Mus musculus Pcp4 – Calmodulin regulator protein PCP4 [P63054]

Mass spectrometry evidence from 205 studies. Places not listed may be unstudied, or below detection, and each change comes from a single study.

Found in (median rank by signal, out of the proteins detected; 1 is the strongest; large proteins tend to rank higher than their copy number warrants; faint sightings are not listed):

* brain interstitial fluid: rank 23 of 510 (1 study)
* cerebellum: rank 72 of 3600 (11 studies, middle half 48 to 150)
* frontal cortex: rank 110 of 4200 (3 studies, 100 to 2800)
* striatum: rank 120 of 4600 (8 studies, middle half 96 to 170)
* forebrain: rank 120 of 1800 (1 study)
* somatosensory cortex: rank 47 of 250 (1 study)
* prostate: rank 180 of 3100 (2 studies, 180 to 190)
* hypothalamus: rank 210 of 3300 (9 studies, middle half 63 to 390)
* cortex: rank 210 of 3400 (4 studies, 39 to 820)
* olfactory bulb: rank 370 of 5200 (2 studies, 84 to 650)
* nucleus accumbens: rank 230 of 1700 (4 studies, 73 to 590)
* retina: rank 380 of 4400 (11 studies, middle half 320 to 610)
* corpus callosum: rank 410 of 5100 (2 studies, 230 to 600)
* caudate putamen: rank 240 of 1500 (1 study)
* dentate gyrus granule cell layer: rank 400 of 3700 (1 study)
* motor cortex: rank 320 of 2100 (1 study)
* brainstem: rank 500 of 5000 (2 studies, 340 to 680)
* cerebral cortex: rank 520 of 5000 (13 studies, middle half 330 to 610)
* brain: rank 500 of 4300 (36 studies, middle half 200 to 880)
* cultured hippocampal neurons: rank 560 of 4400 (1 study)
* hippocampus: rank 640 of 4200 (37 studies, middle half 420 to 950)
* thalamus: rank 710 of 5200 (2 studies, 290 to 1100)
* spinal cord: rank 620 of 3300 (6 studies, 100 to 890)
* cerebrospinal fluid: rank 510 of 1900 (5 studies, 200 to 1000)
* dorsal root ganglion: rank 1300 of 8800 (2 studies, 1300 to 1400)
* ventral tegmental area: rank 840 of 3200 (1 study)
* mixed forebrain culture: rank 860 of 3300 (1 study)
* ventral mesencephalon: rank 590 of 1500 (1 study)
* Purkinje cells: rank 820 of 2600 (1 study)
* stomach: rank 1400 of 7700 (3 studies, 1200 to 2600)
* medial forebrain bundle: rank 630 of 1500 (1 study)
* intestine: rank 1500 of 7600 (3 studies, 890 to 1700)
* cecum: rank 1400 of 4200 (1 study)
* lens: rank 1200 of 3200 (1 study)
* large intestine: rank 1900 of 7300 (1 study)
* embryonic cerebral cortex: rank 1700 of 6200 (2 studies, 1400 to 2100)
* neural retina: rank 1800 of 6200 (2 studies, 440 to 3100)
* cortico-hippocampal neurons: rank 1400 of 3800 (1 study)
* lens fiber cells: rank 1100 of 2400 (1 study)
* hippocampal CA pyramidal cell layer: rank 1400 of 3800 (1 study)
* cortical neurons: rank 1800 of 5500 (5 studies, 420 to 2800)
* sublingual gland: rank 1600 of 3900 (1 study)
* prefrontal cortex: rank 1900 of 5100 (3 studies, 1400 to 2100)
* astrocytes: rank 2300 of 6200 (1 study)
* brain endothelial cells: rank 2100 of 4900 (4 studies, 1900 to 2200)
* Neuro-2a cells: rank 2600 of 6900 (3 studies, 2300 to 4200)
* neuroblastoma tumor: rank 2800 of 8200 (2 studies, 840 to 4700)
* sciatic nerve: rank 2700 of 6700 (4 studies, 470 to 3800)
* MIN6 cells: rank 3100 of 8300 (1 study)
* small intestine: rank 2700 of 5200 (1 study)
* submandibular gland: rank 2400 of 3900 (1 study)
* circle of Willis: rank 2500 of 4000 (1 study)
* pancreatic islets: rank 3400 of 7200 (2 studies, 1600 to 5200)
* microglia: rank 3100 of 6000 (5 studies, 1800 to 3600)
* subcutaneous white adipose tissue: rank 3400 of 6900 (2 studies, 2400 to 4400)
* hippocampal neurons: rank 3800 of 8000 (1 study)
* colon: rank 3900 of 8200 (4 studies, 650 to 4900)
* neocortex: rank 3400 of 5100 (1 study)
* jejunum: rank 4000 of 6700 (2 studies, 1500 to 6500)
* embryo head: rank 4300 of 7400 (1 study)
* spinal cord stem cell cultures: rank 4700 of 7700 (1 study)
* hippocampal graft (Homo sapiens with Mus musculus): rank 5200 of 7600 (1 study)

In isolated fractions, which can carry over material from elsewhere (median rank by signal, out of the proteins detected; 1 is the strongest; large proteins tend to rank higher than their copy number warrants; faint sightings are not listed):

* blood serum, VLDL: rank 190 of 960 (1 study)
* frontal cortex, synaptosomes: rank 330 of 2800 (1 study)
* brain, membranes: rank 390 of 2300 (2 studies, 160 to 630)
* cortical neurons, membranes: rank 530 of 2100 (1 study)
* brain, synaptoneurosomes: rank 790 of 4300 (1 study)
* inferior colliculus, synaptosome-enriched P2 fraction: rank 890 of 4700 (1 study)
* cortical neuron soma, soma: rank 1400 of 5800 (1 study)
* cerebral cortex, synaptoneurosomes: rank 2500 of 8600 (1 study)

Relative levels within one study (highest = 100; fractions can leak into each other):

* telencephalon 100, cerebellum 100, lung 59, heart 34, down to liver 29
* microglia 100
* cerebellum 100, cerebral cortex 49, hippocampus 32
* brain 100, liver 7, kidney 7
* brain 100, large intestine 7, stomach 5, small intestine 4
* dorsal spinal cord 100, dorsal root ganglion 80, sciatic nerve 18
* cerebellum 100, striatum 84, frontal cortex 78, olfactory bulb 76, down to hippocampus 29

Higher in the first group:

* 4 weeks vs 1 week of age [brain of C57BL/6J mice]: 3.6-fold (n=9)
* 18 months vs 3 months of age, A30P transgenic [cerebrospinal fluid of mice]: 2.1-fold (n=6)
* postnatal day 1 vs embryonic day 15.5, wild type [whole lenses of postnatal day 1 C57BL/6J mice vs whole lenses of embryonic day 15.5 C57BL/6J mice]: 2.3-fold (n=3)
* 14-week-old vs 4-week-old females [sciatic nerve of C57BL/6J mice]: 2.6-fold (n=3)
* 4 weeks vs 1 week of age [spleen of C57BL/6J mice]: quantified only in 4 weeks (n=10)

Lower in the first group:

* activated vs naive [primary B cells from mouse lymph nodes]: 1.7-fold (n=3)
* LPS and IL-4 (24 h) vs naive [CD19+ B cells sorted from lymph nodes of adult C57BL/6 mice]: 4.1-fold (n=3)
* 3 months vs 1 month old, wild type [crude synaptic vesicle fraction from brains of mice]: 2.5-fold (n=3)
* glutamate (240 min) vs untreated [cultured primary cortical neurons from mouse embryos (DIV7)]: 1.5-fold (n=3)
* K6W-Ub transgenic vs wild type, at postnatal day 1 [whole lenses of postnatal day 1 C57BL/6J mice]: 2-fold (n=3)
* Oat knockout vs heterozygous [retina of Oat mutant mouse line]: 2-fold (n=4)
* low-pain neuromas vs uninjured intact nerves [sciatic nerve tissue of adult mice]: 1.5-fold (n=6)
* high-pain neuromas vs uninjured intact nerves [sciatic nerve tissue of adult mice]: 1.6-fold (n=6)
* R6/2 vs non-carrier, both with astrocyte-targeted ZFP [striatum of mice]: 4.8-fold (n=3)

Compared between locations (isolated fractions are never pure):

* isolated brain endothelial cells vs full brain tissue [Mus musculus]: 20-fold lower (n=4)
* dentate gyrus granule cells vs CA pyramidal cells [Mus musculus]: 4.8-fold higher (n=2)
* distal vs proximal colon epithelium [Mus musculus]: 1.9-fold lower (n=4)
* hippocampus vs cerebral cortex [Mus musculus]: 1.7-fold lower (n=16)
* kidney vs brain [Mus musculus]: 15-fold lower (n=2)
* liver vs brain [Mus musculus]: 14-fold lower (n=2)
* epithelial cell-enriched fraction vs whole jejunum tissue [Mus musculus]: 9.2-fold lower (n=9)

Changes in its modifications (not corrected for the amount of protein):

* S17 phosphorylation (P63054): pilocarpine-induced status epilepticus vs mock treatment, both 4 h after, diazepam given to both [hippocampus of adult male C57BL/6N mice]: 1.4-fold higher (n=4)